# Homo sapiens HPS6 BLOC-2 complex member HPS6 (entries 1 to 151 of 303)

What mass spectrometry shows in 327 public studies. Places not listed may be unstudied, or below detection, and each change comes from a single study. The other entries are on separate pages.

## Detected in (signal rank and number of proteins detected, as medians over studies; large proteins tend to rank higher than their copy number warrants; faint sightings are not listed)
• germinal vesicle oocytes | rank 1000 of 6000 (1 study)
• HMy2.C1R cells | rank 1900 of 7700 (1 study)
• Flp-In 293 cells | rank 2100 of 7700 (1 study)
• blastocyst | rank 1800 of 5800 (1 study)
• WM239A cells | rank 2100 of 7200 (1 study)
• 1321N1 cells | rank 2700 of 11000 (1 study)
• PSN1 cells | rank 2600 of 8900 (1 study)
• bronchoalveolar lavage fluid | rank 1900 of 4600 (1 study)
• CD8+ CAR-T cells | rank 2200 of 6400 (1 study)
• A549 cells (Homo sapiens with Simian adenovirus Y25 with Severe acute respiratory syndrome coronavirus 2) | rank 2200 of 6400 (1 study)
• SW1710 cells | rank 1500 of 2500 (1 study)
• jejunal enteroids | rank 2500 of 6700 (1 study)
• low-grade serous ovarian cancer cells | rank 1700 of 3400 (1 study)
• LM2 cells | rank 2600 of 7400 (1 study)
• QBI-293 cells | rank 2600 of 7000 (1 study)
• MelJuSo cells | rank 2800 of 6700 (1 study)
• pancreatic cancer cells | rank 2900 of 7000 (2 studies, 2300 to 3400)
• AML cells | rank 2600 of 5700 (1 study)
• OVCAR-8 cells | rank 2800 of 6600 (1 study)
• U-87 MG cells | rank 3100 of 7900 (2 studies, 2100 to 4100)
• intestine | rank 1800 of 2600 (1 study)
• iPSC-derived microglia | rank 2900 of 6700 (2 studies, 2400 to 3400)
• MDA-MB-468 cells | rank 3200 of 8200 (2 studies)
• renal proximal tubular epithelial cells | rank 3100 of 7500 (1 study)
• LNCaP cells | rank 3100 of 7700 (2 studies, 1900 to 4300)
• renal proximal tubular epithelial cells (Homo sapiens with BK polyomavirus) | rank 3100 of 7500 (1 study)
• iPSC-derived macrophages | rank 3100 of 7200 (2 studies, 3000 to 3100)
• bone marrow stromal stem cells | rank 2200 of 3700 (1 study)
• T47D cells | rank 2800 of 5900 (3 studies, 2800 to 3500)
• LS180 cells | rank 3900 of 11000 (1 study)
• skeletal muscle fibers | rank 2100 of 3200 (1 study)
• NCI-H660 cells | rank 3700 of 9500 (1 study)
• lymphoma cell lines | rank 3600 of 9100 (1 study)
• SNU-423 cells | rank 3100 of 6600 (1 study)
• SW1463 cells | rank 3600 of 8600 (1 study)
• HPAC cells | rank 3000 of 6100 (1 study)
• KBM-7 cells | rank 3400 of 7500 (1 study)
• A549 cells (Homo sapiens with Influenza A virus) | rank 3600 of 8800 (2 studies, 2800 to 4500)
• SUM159PT cells | rank 2900 of 5600 (3 studies, 2900 to 3400)
• B cells | rank 2800 of 4900 (2 studies, 850 to 4600)
• cultured cancer cells | rank 3600 of 8300 (1 study)
• SK-MEL-28 cells | rank 4100 of 11000 (1 study)
• gingival fibroblasts (Homo sapiens with Human alphaherpesvirus 1) | rank 2900 of 5200 (1 study)
• jejunal mucosa | rank 3200 of 6400 (1 study)
• HL-60 cells | rank 3000 of 5600 (2 studies, 2800 to 3200)
• trophectoderm-like cells | rank 3700 of 8600 (1 study)
• liver sinusoidal endothelial cells | rank 3400 of 6800 (1 study)
• RH36 cells | rank 2700 of 4300 (1 study)
• MDA-MB-231-LM2 cells | rank 3100 of 5600 (1 study)
• SKOV3-IP1 cells | rank 3300 of 6300 (1 study)
• H4 cells | rank 3000 of 5100 (1 study)
• MM.1S cells | rank 3600 of 7600 (2 studies, 3500 to 3800)
• glioblastoma cells | rank 3900 of 8700 (2 studies, 3000 to 4800)
• T24 cells | rank 3700 of 7700 (2 studies, 2300 to 5000)
• monocyte-derived macrophages | rank 3200 of 5800 (3 studies, 2100 to 3200)
• HT-1080 cells | rank 3900 of 8500 (2 studies, 3000 to 4800)
• hESC-derived organoids | rank 3500 of 7200 (1 study)
• OE33 cells | rank 3100 of 5500 (1 study)
• hTERT RPE-1 cells | rank 3700 of 7800 (2 studies, 3300 to 4200)
• microglia | rank 3600 of 7200 (1 study)
• K029A cells | rank 3500 of 6600 (1 study)
• 1BR3-hTERT cells | rank 3700 of 7400 (1 study)
• urothelial cells | rank 3700 of 7500 (1 study)
• Panc-1 cells | rank 3600 of 6800 (4 studies, 3500 to 4300)
• HEK293A cells | rank 2800 of 4400 (1 study)
• MIA PaCa-2 cells | rank 3500 of 6400 (4 studies, 210 to 4100)
• A2780 cells | rank 3700 of 7600 (2 studies, 3000 to 4500)
• RKO cells | rank 3700 of 7100 (4 studies, 2400 to 4800)
• NALM-6 cells | rank 3900 of 8100 (1 study)
• proximal tubular epithelial cells | rank 3500 of 6400 (1 study)
• HAP1 cells | rank 3800 of 7600 (5 studies, 2000 to 4500)
• OCI-Ly1 cells | rank 3900 of 7900 (1 study)
• kidney tubular epithelial cells | rank 4200 of 9200 (1 study)
• bone marrow mesenchymal stromal cells | rank 3300 of 5800 (1 study)
• A-498 cells | rank 3800 of 7400 (1 study)
• jejunal enterocytes | rank 3400 of 6200 (1 study)
• A549 cells | rank 3800 of 7300 (15 studies, middle half 2900 to 4100)
• urothelial cells (Homo sapiens with BK polyomavirus) | rank 3800 of 7500 (1 study)
• NB1 cells | rank 4000 of 8300 (2 studies, 3400 to 4700)
• NB4 cells | rank 3400 of 6000 (1 study)
• BT-474 cells | rank 3500 of 6100 (3 studies, 1700 to 4800)
• foreskin fibroblasts | rank 3800 of 7200 (1 study)
• synovial fibroblasts | rank 3400 of 6000 (1 study)
• U937 cells | rank 3700 of 6800 (2 studies, 3600 to 3800)
• breast tumor | rank 3400 of 5800 (2 studies, 3300 to 3600)
• pancreatic islets | rank 3400 of 5800 (2 studies, 2100 to 4800)
• A549-hACE2 cells | rank 3700 of 6700 (1 study)
• HCT116 cells | rank 3700 of 6700 (16 studies, middle half 3500 to 4100)
• EA.hy926 cells | rank 4000 of 7900 (2 studies, 3600 to 4400)
• DKFZ-BT66 cells | rank 3400 of 5700 (1 study)
• U1 cells (Homo sapiens with Human immunodeficiency virus 1) | rank 3600 of 6400 (1 study)
• HT-29 cells | rank 4100 of 8300 (4 studies, 140 to 5100)
• Flp-In T-REx 293 cells | rank 4200 of 8300 (1 study)
• SCaBER cells | rank 3300 of 5400 (1 study)
• melanoma | rank 3900 of 7400 (2 studies, 3600 to 4300)
• A549-hACE2 cells (Homo sapiens with Severe acute respiratory syndrome coronavirus 2) | rank 3800 of 6700 (1 study)
• MDA-MB-231 cells | rank 3800 of 7000 (9 studies, middle half 3500 to 4300)
• HEK293 cells | rank 4000 of 7700 (17 studies, middle half 2800 to 4600)
• intestinal epithelial cell monolayers | rank 3400 of 5500 (1 study)
• RC-K8 cells | rank 4100 of 7800 (1 study)
• MV4-11 cells | rank 3900 of 7000 (4 studies, 3000 to 4400)
• GSC456 glioblastoma stem cells | rank 3900 of 7000 (1 study)
• retinal pigment epithelium | rank 3900 of 7100 (1 study)
• HEK293T cells | rank 4100 of 7800 (11 studies, middle half 4000 to 4800)
• SD-1 cells | rank 3500 of 5700 (1 study)
• HMC3 cells | rank 4200 of 8200 (1 study)
• LS1034 cells | rank 4200 of 7900 (1 study)
• CD34+ hematopoietic stem/progenitor cells | rank 3900 of 7000 (1 study)
• valve interstitial cells | rank 4100 of 7600 (1 study)
• colorectal tumor | rank 4200 of 8000 (2 studies, 3100 to 5300)
• embryoid bodies | rank 4000 of 7200 (1 study)
• OCI-AML3 cells | rank 3400 of 5200 (2 studies, 2900 to 3900)
• iPSC-derived neurons | rank 4300 of 8200 (2 studies, 3100 to 5500)
• SK-BR-3 cells | rank 3500 of 5600 (1 study)
• MCF-7 cells | rank 4100 of 7600 (10 studies, middle half 3800 to 4300)
• IMR-90 cells | rank 4100 of 7500 (1 study)
• Caco-2 cells | rank 4100 of 7400 (1 study)
• BT-549 cells | rank 4100 of 7200 (2 studies, 3600 to 4600)
• induced pluripotent stem cells | rank 4300 of 8000 (7 studies, 3000 to 5200)
• OPM-2 cells | rank 4300 of 8100 (1 study)
• DLD-1 cells | rank 4500 of 8900 (3 studies, 4300 to 6100)
• PC-3 cells | rank 4200 of 7500 (4 studies, 2700 to 4300)
• MCF10A cells | rank 4100 of 7300 (4 studies, 2900 to 5500)
• D283 Med cells | rank 4700 of 9600 (1 study)
• peripheral blood mononuclear cells | rank 3600 of 5500 (2 studies, 3000 to 4100)
• SK-N-BE(2) cells | rank 4200 of 7600 (1 study)
• iPSC-derived dopaminergic neurons | rank 4500 of 8800 (1 study)
• SH-SY5Y cells | rank 4500 of 8900 (6 studies, 4100 to 5700)
• THP-1 macrophages | rank 3600 of 5500 (1 study)
• Caco-2 cells (Homo sapiens with Severe acute respiratory syndrome coronavirus 2) | rank 4200 of 7400 (1 study)
• OCI-AML2 cells | rank 3800 of 6100 (1 study)
• GAMG cells | rank 4000 of 7000 (2 studies, 3900 to 4100)
• lentoid bodies | rank 4500 of 8700 (1 study)
• hepatic stellate cells | rank 3900 of 6400 (1 study)
• TEX cells | rank 4000 of 6800 (1 study)
• SaOS-2 cells | rank 4100 of 7000 (1 study)
• mesenchymal stem cells | rank 4000 of 6900 (2 studies, 3700 to 4400)
• ARPE-19 cells | rank 4400 of 8300 (1 study)
• cholangiocytes | rank 4200 of 7500 (1 study)
• Calu-3 cells | rank 4200 of 7400 (1 study)
• glioma stem cells | rank 4500 of 8500 (2 studies, 3600 to 5400)
• lung endothelial cells | rank 4500 of 8500 (1 study)
• prostate cancer cells | rank 4800 of 9600 (1 study)
• colon goblet cells | rank 4000 of 6800 (1 study)
• HaCaT cells | rank 4500 of 8400 (3 studies, 4100 to 4900)
• NCI-H1568 cells | rank 4200 of 7200 (1 study)
• MOLM-13 cells | rank 4300 of 7600 (2 studies, 4000 to 4600)
• DKFZ-BT40 cells | rank 3700 of 5600 (1 study)
• iPSC-derived astrocytes (Homo sapiens with JC polyomavirus) | rank 4300 of 7600 (1 study)
• pleura | rank 3700 of 5500 (1 study)
• sperm | rank 4100 of 6800 (2 studies, 2900 to 5200)